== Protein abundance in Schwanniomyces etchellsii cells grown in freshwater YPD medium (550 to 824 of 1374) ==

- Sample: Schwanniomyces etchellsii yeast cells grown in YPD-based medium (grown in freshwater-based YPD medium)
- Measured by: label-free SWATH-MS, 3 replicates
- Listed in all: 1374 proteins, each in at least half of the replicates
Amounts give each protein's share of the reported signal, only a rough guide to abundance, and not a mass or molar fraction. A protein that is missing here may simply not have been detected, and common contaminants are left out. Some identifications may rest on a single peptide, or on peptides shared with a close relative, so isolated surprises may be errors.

Gene name,Protein id,Name,Matched species,Amount (ppm)
YALI0_F11473g,Q6C224,CCT-beta,Yarrowia lipolytica,270
PGUG_03730,A5DKC9,NAD-specific glutamate dehydrogenase,Meyerozyma guilliermondii,270
BN7_6167,K0KYU5,60S ribosomal protein L32,Wickerhamomyces ciferrii,270
DEHA2A08646g,Q6BYL5,Peroxisomal hydratase-dehydrogenase-epimerase,Debaryomyces hansenii,270
CLUG_00656,C4XXI3,ribose-phosphate diphosphokinase,Clavispora lusitaniae,260
PGUG_03244,A5DIZ3,tRNA (guanine(26)-N(2))-dimethyltransferase,Meyerozyma guilliermondii,260
DEHA2F06182g,Q6BME2,Pyrroline-5-carboxylate reductase,Debaryomyces hansenii,260
PGUG_03541,A5DJU0,"3'(2'),5'-bisphosphate nucleotidase",Meyerozyma guilliermondii,260
ACH1,W0T518,Acetyl-CoA hydrolase,Kluyveromyces marxianus,260
CAGL0E04752g,Q6FV50,UBC core domain-containing protein,Candida glabrata,260
PGUG_02547,A5DGZ6,"10 kDa heat shock protein, mitochondrial",Meyerozyma guilliermondii,260
KLTH0G18766g,C5DNP4,Tubulin beta chain,Lachancea thermotolerans,260
KNAG0B03200,J7S4S2,STI1 domain-containing protein,Huiozyma naganishii,260
W97_03092,R7YPW4,Protein transport protein SEC24,Coniosporium apollinis,260
RPL3,Q59LS1,Large ribosomal subunit protein uL3,Candida albicans,260
W97_03442,R7YQM9,DnaJ like subfamily A member 2,Coniosporium apollinis,260
DEHA2G10802g,Q6BIF9,DEHA2G10802p,Debaryomyces hansenii,260
PGUG_00379,A5DAS4,60S acidic ribosomal protein P0,Meyerozyma guilliermondii,260
G210_3740,M3JUI4,RNA helicase,Candida maltosa,260
CLUG_05845,C4YC28,Elongation factor 3,Clavispora lusitaniae,260
KAFR0A05540,H2ANN9,arginine--tRNA ligase,Kazachstania africana,250
SOCG_02029,S9PZS5,Pyrimidine-specific carbamoyl phosphate synthase-aspartate carbamoyl transferase,Schizosaccharomyces octosporus,250
CTRG_05603,C5MHR0,Small ribosomal subunit protein uS10 domain-containing protein,Candida tropicalis,250
A0A512U877,A0A512U877,,,250
GNLVRS02_ARAD1C19008g,A0A060T6E2,ARAD1C19008p,Blastobotrys adeninivorans,250
FAS2,A3GHG3,Fatty acid synthase subunit alpha,Scheffersomyces stipitis,250
PGUG_03239,A5DIY8,Actin-related protein 2/3 complex subunit 4,Meyerozyma guilliermondii,250
TPHA0A01070,G8BMR4,Imidazoleglycerol-phosphate dehydratase,Tetrapisispora phaffii,250
Piso0_001829,G8YP74,Piso0_001829 protein,Pichia sorbitophila,250
G210_0815,M3J925,UTP--glucose-1-phosphate uridylyltransferase,Candida maltosa,250
CYBJADRAFT_126956,A0A1E4S219,Secreted protein,Cyberlindnera jadinii,250
MPUL0A07270,A0A4P6XFC0,"CRAL/TRIO, N-terminal domain",Metschnikowia aff.,250
PGUG_00730,A5DBS5,Aspartate-semialdehyde dehydrogenase,Meyerozyma guilliermondii,250
Piso0_002450,G8YF29,Nucleoside diphosphate kinase,Pichia sorbitophila,250
CYBJADRAFT_166918,A0A1E4S3Y2,3-isopropylmalate dehydratase,Cyberlindnera jadinii,240
Cd36_87780,B9WF11,Mannose-1-phosphate guanyltransferase,Candida dubliniensis,240
TIF32,C4YG47,Eukaryotic translation initiation factor 3 subunit A,Candida albicans,240
Piso0_004330,G8Y8I0,Phosphotransferase,Pichia sorbitophila,240
LELG_02281,A5DY44,enoyl-[acyl-carrier-protein] reductase,Lodderomyces elongisporus,240
BOH78_4900,A0A099P7F2,T-complex protein 1 subunit zeta,Pichia kudriavzevii,240
ADE13,A3LXY7,Adenylosuccinate lyase,Scheffersomyces stipitis,240
CANTEDRAFT_105347,G3B427,"Isocitrate dehydrogenase [NAD] subunit 1, mitochondrial",Candida tenuis,240
G210_3537,M3HG49,Plasma membrane ATPase,Candida maltosa,240
CLUG_05792,C4YCF3,proteasome endopeptidase complex,Clavispora lusitaniae,240
A0A421JK25,A0A421JK25,,,240
CYBJADRAFT_127544,A0A1E4S2M6,Phosphoglycerate kinase,Cyberlindnera jadinii,230
PGUG_04670,A5DN19,Histidine kinase/HSP90-like ATPase domain-containing protein,Meyerozyma guilliermondii,230
A0A510P9F2,A0A510P9F2,,,230
CORT_0B10480,H8X229,"Succinate--CoA ligase [ADP-forming] subunit alpha, mitochondrial",Candida orthopsilosis,230
PGUG_02539,A5DGY8,Large ribosomal subunit protein uL3,Meyerozyma guilliermondii,230
A0A510NY80,A0A510NY80,,,230
Kpol_489p18,A7TQ32,quinol--cytochrome-c reductase,Vanderwaltozyma polyspora,230
PGUG_05327,A5DPX6,Mitochondrial import inner membrane translocase subunit TIM44,Meyerozyma guilliermondii,230
PGUG_03744,A5DKE3,26S proteasome regulatory subunit 8 homolog,Meyerozyma guilliermondii,230
CANTEDRAFT_132211,G3BE53,Multicatalytic endopeptidase,Candida tenuis,230
Piso0_004625,G8Y5Z3,Piso0_004625 protein,Pichia sorbitophila,230
Piso0_000644,G8YR44,60S ribosomal protein L29,Pichia sorbitophila,230
DEHA2G10274g,Q6BIH9,thioredoxin-dependent peroxiredoxin,Debaryomyces hansenii,220
CDC60,A0A167DYF8,leucine--tRNA ligase,Sugiyamaella lignohabitans,220
CCT8,A3GFA7,CCT-theta,Scheffersomyces stipitis,220
S6EFV2,S6EFV2,,,220
KLMA_10030,W0T261,sphingolipid C(9)-methyltransferase,Kluyveromyces marxianus,220
PGUG_02743,A5DHJ2,"Tryptophan--tRNA ligase, cytoplasmic",Meyerozyma guilliermondii,220
CANTEDRAFT_113278,G3B1R2,p-loop containing nucleoside triphosphate hydrolase protein,Candida tenuis,220
TDEL0A02530,G8ZLU1,glutamine--fructose-6-phosphate transaminase (isomerizing),Torulaspora delbrueckii,220
act1,Q7Z9H3,Actin,Millerozyma farinosa,220
Piso0_001360,G8YMY8,CCT-beta,Pichia sorbitophila,220
PGUG_01385,A5DDN4,CAAX prenyl protease,Meyerozyma guilliermondii,220
IDP1,A0A1B2J874,Isocitrate dehydrogenase [NADP],Komagataella pastoris,220
DEHA2F26092g,Q6BJZ7,Large ribosomal subunit protein mL44,Debaryomyces hansenii,220
DEHA2G14212g,Q6BI13,T-complex protein 1 subunit alpha,Debaryomyces hansenii,210
CTRG_01484,C5M6K3,Aminotransferase class I/classII large domain-containing protein,Candida tropicalis,210
PGUG_01466,A5DDW5,Cytochrome b-c1 complex subunit 8,Meyerozyma guilliermondii,210
KNAG0J01510,J7S2T7,Large ribosomal subunit protein uL18 C-terminal eukaryotes domain-containing protein,Huiozyma naganishii,210
DEHA2D09966g,Q6BSC1,Coronin,Debaryomyces hansenii,210
Piso0_001941,G8YM40,Eukaryotic translation initiation factor 3 subunit G,Pichia sorbitophila,210
A0A512UG52,A0A512UG52,,,210
DEHA2A13134g,Q6BY19,DEHA2A13134p,Debaryomyces hansenii,210
CLUG_04184,C4Y7K6,Mannose-6-phosphate isomerase,Clavispora lusitaniae,210
CPAR2_807540,G8BAY1,Sod_Fe_C domain-containing protein,Candida parapsilosis,210
CLUG_02101,C4Y1L9,Serine hydroxymethyltransferase,Clavispora lusitaniae,210
PGUG_05474,A5DQC3,rRNA 2'-O-methyltransferase fibrillarin,Meyerozyma guilliermondii,210
Piso0_005477,G8Y573,Lanosterol 14-alpha demethylase,Pichia sorbitophila,210
PGUG_01598,A5DE97,[NU+] prion formation protein 1,Meyerozyma guilliermondii,210
CLUG_03838,C4Y6Q4,Cytochrome c oxidase polypeptide,Clavispora lusitaniae,210
PGUG_04001,A5DL50,Inosine-5'-monophosphate dehydrogenase,Meyerozyma guilliermondii,210
CAWG_03580,C4YHN2,Mitochondrial import inner membrane translocase subunit,Candida albicans,210
Piso0_002974,G8YK02,"Threonine--tRNA ligase, cytoplasmic",Pichia sorbitophila,210
TDEL0C05260,G8ZSC3,Vacuolar proton pump subunit B,Torulaspora delbrueckii,210
DEHA2G18546g,Q6BHH5,Tyrosine--tRNA ligase,Debaryomyces hansenii,210
PGUG_05015,A5DP14,Carboxypeptidase,Meyerozyma guilliermondii,210
SIS1,A3LXZ2,Molecular chaperone (DnaJ superfamily),Scheffersomyces stipitis,210
Cd36_33030,B9WME1,Dihydrolipoyl dehydrogenase,Candida dubliniensis,210
Piso0_004289,G8Y804,"Succinate dehydrogenase [ubiquinone] flavoprotein subunit, mitochondrial",Pichia sorbitophila,210
WICANDRAFT_55284,A0A1E3P0R0,Clp R domain-containing protein,Wickerhamomyces anomalus,210
DEHA2E05808g,Q6BQE5,DEHA2E05808p,Debaryomyces hansenii,210
LELG_04625,A5E4T6,Fatty acid desaturase domain-containing protein,Lodderomyces elongisporus,210
PGUG_03558,A5DJV7,Cytochrome c,Meyerozyma guilliermondii,200
HEM13,A3LZU4,coproporphyrinogen oxidase,Scheffersomyces stipitis,200
PGUG_03140,A5DIN9,Amidophosphoribosyltransferase,Meyerozyma guilliermondii,200
CTRG_06049,C5MJ06,Adenosylhomocysteinase,Candida tropicalis,200
CPAR2_808200,G8BB47,fumarate hydratase,Candida parapsilosis,200
B9J08_000476,A0A2H1A8Z7,Clp R domain-containing protein,Candidozyma auris,200
S6EK53,S6EK53,,,200
SYE1,A3LWB3,glutamate--tRNA ligase,Scheffersomyces stipitis,200
DEHA2F22198g,Q6BKG3,DEHA2F22198p,Debaryomyces hansenii,200
PGUG_05295,A5DPU4,"phosphoglucomutase (alpha-D-glucose-1,6-bisphosphate-dependent)",Meyerozyma guilliermondii,200
CLUG_05426,C4YAW1,Importin subunit beta-3,Clavispora lusitaniae,200
PSEUBRA_SCAF2g02744,V5EB71,"Succinate--CoA ligase [ADP-forming] subunit alpha, mitochondrial",Kalmanozyma brasiliensis,200
PGUG_01542,A5DE41,Prefoldin subunit 4,Meyerozyma guilliermondii,200
Cd36_34840,B9WMX4,S-formylglutathione hydrolase,Candida dubliniensis,200
DEHA2C09306g,Q6BUN7,Pyruvate carboxylase,Debaryomyces hansenii,200
HPODL_01634,W1QCT6,"Succinate dehydrogenase cytochrome B subunit, mitochondrial",Ogataea parapolymorpha,200
PGUG_00240,A5DAD5,Threonine synthase,Meyerozyma guilliermondii,200
CYBJADRAFT_186265,A0A1E4RXJ3,DNA-directed RNA polymerase subunit beta,Cyberlindnera jadinii,200
Cd36_44510,B9WGE9,"Topoisomerase II-associated deadenylation-dependent mRNA-decapping factor, putative",Candida dubliniensis,200
MPUL0A11460,A0A4P6XLB2,SSU ribosomal protein MRPS15P,Metschnikowia aff.,200
CCT3,Q5AK16,T-complex protein 1 subunit gamma,Candida albicans,200
DEHA2G06050g,B5RV40,DEHA2G06050p,Debaryomyces hansenii,190
WICANDRAFT_61036,A0A1E3PCA2,Pyrimidine-specific carbamoyl phosphate synthase-aspartate carbamoyl transferase,Wickerhamomyces anomalus,190
PGUG_04254,A5DLV3,TGS domain-containing protein,Meyerozyma guilliermondii,190
NUC2,Q5AH07,Nuc2p,Candida albicans,190
PGUG_04041,A5DL90,GMP synthase [glutamine-hydrolyzing],Meyerozyma guilliermondii,190
HPODL_03544,W1QDX7,Transmembrane 9 superfamily member,Ogataea parapolymorpha,190
A1Q2_02496,K1W2U3,ATP-dependent RNA helicase eIF4A,Trichosporon asahii,190
Piso0_003531,G8YJC0,proline--tRNA ligase,Pichia sorbitophila,190
NDAI0B06350,G0W7A5,Phosphotransferase,Naumovozyma dairenensis,190
PGUG_03026,A5DIC5,ATP-dependent 6-phosphofructokinase,Meyerozyma guilliermondii,190
TIM23,A3LU66,Mitochondrial import inner membrane translocase subunit TIM23,Scheffersomyces stipitis,190
CTRG_02810,C5M8T8,tRNA pseudouridine synthase 1,Candida tropicalis,190
PGUG_04160,A5DLK9,Acyl carrier protein,Meyerozyma guilliermondii,190
A0A510P5Y1,A0A510P5Y1,,,190
CXQ85_002943,A0A2V1AZG7,Fatty acid synthase subunit beta,Candidozyma haemuli,190
ADI1,A5DGB9,Acireductone dioxygenase,Meyerozyma guilliermondii,190
CPAR2_403100,G8BIP3,mRNA decay factor PAT1 domain-containing protein,Candida parapsilosis,190
CLUG_03662,C4Y678,Mitochondrial import inner membrane translocase subunit TIM23,Clavispora lusitaniae,190
CLUG_00171,C4XW48,alcohol dehydrogenase,Clavispora lusitaniae,190
CC85DRAFT_246656,A0A0J1B2Z6,"C-1-tetrahydrofolate synthase, cytoplasmic",Cutaneotrichosporon oleaginosum,180
Cd36_28200,B9WLB1,"Myosin light chain, putative",Candida dubliniensis,180
CANTEDRAFT_100509,G3AWV5,"NADH-ubiquinone oxidoreductase 78 kDa subunit, mitochondrial",Candida tenuis,180
Piso0_005298,G8Y4Q9,Piso0_005298 protein,Pichia sorbitophila,180
MPUL0D02430,A0A4P6XP86,Acetyl-CoA carboxylase / biotin carboxylase,Metschnikowia aff.,180
RPS1,A0A448YTW5,Small ribosomal subunit protein eS1,Brettanomyces naardenensis,180
DEHA2C11000g,Q6BUF8,DEHA2C11000p,Debaryomyces hansenii,180
PGUG_04289,A5DLY8,Uncharacterized protein,Meyerozyma guilliermondii,180
A0A202G2M5,A0A202G2M5,,,180
CLUG_02007,C4Y1C5,Serine/threonine-protein phosphatase,Clavispora lusitaniae,180
CANTEDRAFT_115056,G3B789,EF-hand protein,Candida tenuis,180
Piso0_001233,G8YML7,Piso0_001233 protein,Pichia sorbitophila,180
DEHA2G22902g,B5RUY9,"DNA-directed RNA polymerases I, II, and III subunit RPABC3",Debaryomyces hansenii,180
SOL3,Q59PZ6,6-phosphogluconolactonase-like protein,Candida albicans,180
S6EWL2,S6EWL2,,,180
DEHA2A08998g,Q6BYJ8,DEHA2A08998p,Debaryomyces hansenii,180
PGUG_03816,A5DKL5,Ribosomal protein L15,Meyerozyma guilliermondii,180
Piso0_004103,G8Y7H6,Catalase,Pichia sorbitophila,180
NCAS0H01150,G0VIU8,Phospho-2-dehydro-3-deoxyheptonate aldolase,Naumovozyma castellii,180
CPAR2_200650,G8BEW4,Inositol-3-phosphate synthase,Candida parapsilosis,170
LELG_02891,A5DZV4,beta-ketoacyl-[acyl-carrier-protein] synthase I,Lodderomyces elongisporus,170
B9J08_001889,A0A2H1A024,Mitochondrial carrier protein,Candidozyma auris,170
SSC1,F2QWM4,Hsp70 family ATPase,Komagataella phaffii,170
Cd36_18960,B9WBA6,acetyl-CoA C-acetyltransferase,Candida dubliniensis,170
DEHA2C01870g,Q6BVK7,"1,3-beta-glucan synthase",Debaryomyces hansenii,170
CAWG_03480,C4YHD4,FAD/NAD(P)-binding domain-containing protein,Candida albicans,170
Piso0_001774,G8YP22,"Aconitate hydratase, mitochondrial",Pichia sorbitophila,170
BN7_1366,K0KI42,Adenylosuccinate synthetase,Wickerhamomyces ciferrii,170
PGUG_05379,A5DQ28,BAR domain-containing protein,Meyerozyma guilliermondii,170
CANTEDRAFT_100734,G3AW41,Large ribosomal subunit protein uL13m,Candida tenuis,170
PYC2,Q6FMM6,Pyruvate carboxylase,Candida glabrata,170
NCAS0D04380,G0VEM8,Uncharacterized protein,Naumovozyma castellii,170
S6ECF7,S6ECF7,,,170
CCT4,A3GGF2,T-complex protein 1 subunit delta,Scheffersomyces stipitis,170
DEHA2F00572g,Q6BN36,DEHA2F00572p,Debaryomyces hansenii,170
PGUG_04246,A5DLU5,NADH-cytochrome b5 reductase,Meyerozyma guilliermondii,170
CAWG_03146,C4YGG9,T-complex protein 1 subunit zeta,Candida albicans,170
GAP3,W0TG93,Glyceraldehyde-3-phosphate dehydrogenase,Kluyveromyces marxianus,170
Piso0_002334,G8YES2,Piso0_002334 protein,Pichia sorbitophila,170
Piso0_004849,G8Y0L2,Cystathionine beta-synthase,Pichia sorbitophila,170
CAWG_02950,C4YP15,Ribosome biogenesis protein NSA2 homolog,Candida albicans,170
CTRG_06147,C5MJA4,dihydroxy-acid dehydratase,Candida tropicalis,170
GNLVRS02_ARAD1A03762g,A0A060T213,Dolichol-phosphate mannosyltransferase subunit 1,Blastobotrys adeninivorans,170
KLLA0_C01870g,Q6CUW0,Ribosomal protein L37,Kluyveromyces lactis,170
AWRI3580_g2464,A0A1E5RJW6,"Histidine--tRNA ligase, mitochondrial",Hanseniaspora uvarum,170
CLUG_04038,C4Y7A4,Polyadenylate-binding protein,Clavispora lusitaniae,160
A0A512UN48,A0A512UN48,,,160
CPAR2_803540,G8BCD9,Sidoreflexin,Candida parapsilosis,160
AWRI3580_g3206,A0A1E5RDL6,Vacuolar proton pump subunit B,Hanseniaspora uvarum,160
MPUL0B11940,A0A4P6XL45,Deoxyuridine 5'-triphosphate nucleotidohydrolase,Metschnikowia aff.,160
CTRG_05570,C5MHM7,fructose-bisphosphatase,Candida tropicalis,160
Q875M0,Q875M0,60S ribosomal protein L13,Kluyveromyces lactis,160
PGUG_05887,A5DRI6,Eukaryotic translation initiation factor 5B,Meyerozyma guilliermondii,160
LSM4,Q6BX51,LSM complex subunit LSM4,Debaryomyces hansenii,160
DEHA2F09086g,Q6BM15,Histidine biosynthesis trifunctional protein,Debaryomyces hansenii,160
CDC60,G8BC61,leucine--tRNA ligase,Candida parapsilosis,160
PGUG_01144,A5DCY9,Nucleosome assembly protein,Meyerozyma guilliermondii,160
PGUG_04978,A5DNX7,RRM domain-containing protein,Meyerozyma guilliermondii,160
CLUG_05483,C4YBA5,Malic enzyme,Clavispora lusitaniae,160
DQD1,M3IVA9,Catabolic 3-dehydroquinase,Candida maltosa,160
A0A202GCH4,A0A202GCH4,,,150
CANINC_000839,A0A4T0X4V3,ATP-dependent RNA helicase SUB2,Pichia inconspicua,150
PGUG_02572,A5DH21,40S ribosomal protein S6,Meyerozyma guilliermondii,150
A0A512U7F6,A0A512U7F6,,,150
CPR3,F2QQD5,Peptidyl-prolyl cis-trans isomerase,Komagataella phaffii,150
LELG_03854,A5E2L7,Fatty acid synthase subunit beta,Lodderomyces elongisporus,150
YDL066W,J5SAC5,Isocitrate dehydrogenase [NADP],Saccharomyces kudriavzevii,150
PGUG_01248,A5DD97,Uncharacterized protein,Meyerozyma guilliermondii,150
PGUG_03008,A5DIA7,"Aldehyde dehydrogenase 5, mitochondrial",Meyerozyma guilliermondii,150
FBP1,A3GEU3,"Fructose-1,6-bisphosphatase",Scheffersomyces stipitis,150
THI4,H8X2Z1,Thiamine thiazole synthase,Candida orthopsilosis,150
B9J08_002459,A0A2H0ZVJ9,Sphingolipid long chain base-responsive protein LSP1,Candidozyma auris,150
CLUG_01821,C4Y0T9,ATP-dependent RNA helicase,Clavispora lusitaniae,150
BOH78_3896,A0A1V2LJD3,Probable metalloprotease ARX1,Pichia kudriavzevii,150
PICST_82202,A3LPM4,Eukaryotic translation initiation factor 5B,Scheffersomyces stipitis,150
Piso0_002618,G8YFI8,Homocysteine/cysteine synthase,Pichia sorbitophila,150
Piso0_003467,G8YJ56,Piso0_003467 protein,Pichia sorbitophila,150
CLUG_00057,C4XVN8,Cystathionine beta-synthase,Clavispora lusitaniae,150
KRS1,A3GEX5,Lysine--tRNA ligase,Scheffersomyces stipitis,150
PGUG_02753,A5DHK2,Brix domain-containing protein,Meyerozyma guilliermondii,150
PGUG_03041,A5DIE0,GTP cyclohydrolase 1,Meyerozyma guilliermondii,150
A0A510P4K6,A0A510P4K6,,,150
Piso0_005480,G8Y576,Alpha-MPP,Pichia sorbitophila,150
DEHA2G24574g,Q6BGR1,CTP synthase,Debaryomyces hansenii,150
Piso0_004561,G8Y5T4,Small COPII coat GTPase SAR1,Pichia sorbitophila,150
PGUG_01180,A5DD25,Dihydrolipoyl dehydrogenase,Meyerozyma guilliermondii,150
CLUG_03712,C4Y6C9,AAA+ ATPase domain-containing protein,Clavispora lusitaniae,150
PGUG_03327,A5DJ76,Malate synthase,Meyerozyma guilliermondii,150
Piso0_001007,G8YQN6,Ribonucleoside-diphosphate reductase,Pichia sorbitophila,140
Piso0_005595,G8XZE9,sphingolipid C(9)-methyltransferase,Pichia sorbitophila,140
A0A0L8RJQ5,A0A0L8RJQ5,,,140
CLUG_04544,C4Y8L6,RRM domain-containing protein,Clavispora lusitaniae,140
CANTEDRAFT_112891,G3AZ78,S-(hydroxymethyl)glutathione dehydrogenase,Candida tenuis,140
PGUG_05322,A5DPX1,enoyl-[acyl-carrier-protein] reductase,Meyerozyma guilliermondii,140
DEHA2C14586g,Q6BU02,Cystathionine beta-synthase,Debaryomyces hansenii,140
CYP61A1,A0A1B3B2L4,C-22 sterol desaturase ERG5,Danielia oregonensis,140
DEHA2G14894g,Q6BHY4,DEHA2G14894p,Debaryomyces hansenii,140
CANTEDRAFT_115851,G3B8G7,homocitrate synthase,Candida tenuis,140
PGUG_02728,A5DHH7,P-type Na(+) transporter,Meyerozyma guilliermondii,140
A0A512UAV2,A0A512UAV2,,,140
CAWG_02493,C4YPU0,NAD-dependent epimerase/dehydratase domain-containing protein,Candida albicans,140
CTRG_03987,C5MCN6,Phosphoribosylformylglycinamidine cyclo-ligase,Candida tropicalis,140
CLUG_02744,C4Y2I1,Coatomer subunit gamma,Clavispora lusitaniae,140
A0A510P5A9,A0A510P5A9,,,140
G210_1144,M3K0T3,Carbamoyl phosphate synthase arginine-specific small chain,Candida maltosa,140
DEHA2A14168g,Q6BXX3,DEHA2A14168p,Debaryomyces hansenii,140
Piso0_002030,G8YMC4,Piso0_002030 protein,Pichia sorbitophila,140
PGUG_03982,A5DL31,Homoserine dehydrogenase,Meyerozyma guilliermondii,140
HYU1.2,A3LNW6,5-oxoprolinase,Scheffersomyces stipitis,140
CLUG_04220,C4Y7P2,"2-oxoglutarate dehydrogenase, mitochondrial",Clavispora lusitaniae,140
I2JU07,I2JU07,,,140
PGK1,B9WIF6,Phosphoglycerate kinase,Candida dubliniensis,140
CPAR2_202670,G8BFJ0,26S proteasome regulatory subunit RPN1,Candida parapsilosis,140
cox1,B4Y547,Cytochrome c oxidase subunit 1,Candida neerlandica,140
CAWG_01062,C4YEV4,Protein BMH2,Candida albicans,140
Piso0_002469,G8YCP6,Eukaryotic translation initiation factor 5A,Pichia sorbitophila,130
A0A512UEL1,A0A512UEL1,,,130
TPHA0E03330,G8BU45,Cytochrome b-c1 complex subunit 8,Tetrapisispora phaffii,130
BON22_4240,A0A061AXE6,alcohol dehydrogenase,Cyberlindnera fabianii,130
CLUG_00254,C4XWD1,Uncharacterized protein,Clavispora lusitaniae,130
CANTEDRAFT_96524,G3AW91,alcohol dehydrogenase,Candida tenuis,130
Rt10032_c09g3851,A0A511KK42,Transaldolase,Rhodotorula toruloides,130
G210_5895,M3K3L9,"Glycosyl hydrolase, putative",Candida maltosa,130
CORT_0A00610,H8WVH9,Phosphoenolpyruvate carboxykinase (ATP),Candida orthopsilosis,130
PICST_86741,A3GH27,Chromosome region maintenance protein 1,Scheffersomyces stipitis,130
CORT_0E02980,H8X7V1,Pyruvate dehydrogenase E1 component subunit beta,Candida orthopsilosis,130
BOH78_1488,A0A099P3L9,asparagine synthase (glutamine-hydrolyzing),Pichia kudriavzevii,130
MPUL0A00790,A0A4P6XDG7,ATP-dependent 6-phosphofructokinase,Metschnikowia aff.,130
PHB2,A0A167F1W6,Prohibitin,Sugiyamaella lignohabitans,130
PGUG_01050,A5DCP5,5'-3' exoribonuclease 1,Meyerozyma guilliermondii,130
PGUG_02997,A5DI96,Ubiquitin fusion degradation protein 1,Meyerozyma guilliermondii,130
A0A510PBP6,A0A510PBP6,,,130
CTRG_01568,C5M6T7,V-type proton ATPase subunit F,Candida tropicalis,130
DEHA2G10252g,B5RUP7,Vesicular-fusion protein SEC18,Debaryomyces hansenii,130
DEHA2C07722g,Q6BUV3,valine--tRNA ligase,Debaryomyces hansenii,130
LSM1,A0A060T059,U6 snRNA-associated Sm-like protein LSm1,Blastobotrys adeninivorans,130
DEHA2F01254g,Q6BN03,Mitochondrial import receptor subunit TOM20,Debaryomyces hansenii,130
CANTEDRAFT_104082,G3B238,"Threonine--tRNA ligase, cytoplasmic",Candida tenuis,130